Title: PPP2R2A (Serine/threonine-protein phosphatase 2A 55 kDa regulatory subunit B), Bos taurus

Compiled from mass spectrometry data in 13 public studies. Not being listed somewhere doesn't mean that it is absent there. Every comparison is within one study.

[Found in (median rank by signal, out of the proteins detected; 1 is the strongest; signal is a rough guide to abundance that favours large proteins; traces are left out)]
- rumen epithelium [rank 690 of 3000 (1 study)]
- arcuate nucleus [rank 1100 of 4300 (1 study)]
- MDBK cells (Bos taurus with Caprine alphaherpesvirus 1) [rank 1000 of 3100 (1 study)]
- MDBK cells [rank 1000 of 3100 (1 study)]
- skeletal muscle [rank 600 of 940 (1 study)]
- anterior pituitary [rank 1200 of 3800 (1 study)]
- sperm [rank 1000 of 2500 (1 study)]
- cerebral cortex [rank 740 of 1200 (1 study)]
- submandibular gland [rank 1300 of 3100 (1 study)]
- testis [rank 1600 of 4400 (1 study)]
- kidney [rank 1800 of 5200 (1 study)]
- embryo [rank 1000 of 1700 (1 study)]

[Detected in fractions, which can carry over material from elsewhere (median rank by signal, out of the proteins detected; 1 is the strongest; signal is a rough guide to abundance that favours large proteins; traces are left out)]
- oviduct, decellularized extracellular matrix [rank 560 of 2500 (1 study)]
- uterine fluid, extracellular vesicles [rank 550 of 2100 (1 study)]
- ovarian cortex, decellularized extracellular matrix [rank 530 of 1900 (1 study)]
- ovarian medulla, decellularized extracellular matrix [rank 620 of 2200 (1 study)]

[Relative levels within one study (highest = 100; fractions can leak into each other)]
- ovarian cortex decellularized extracellular matrix 100, ovarian medulla decellularized extracellular matrix 92, oviduct decellularized extracellular matrix 89, endometrium decellularized extracellular matrix 34

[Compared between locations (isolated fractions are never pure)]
- Bos taurus decellularized extracellular matrix; endometrium vs oviduct: 2.3x lower (n=10)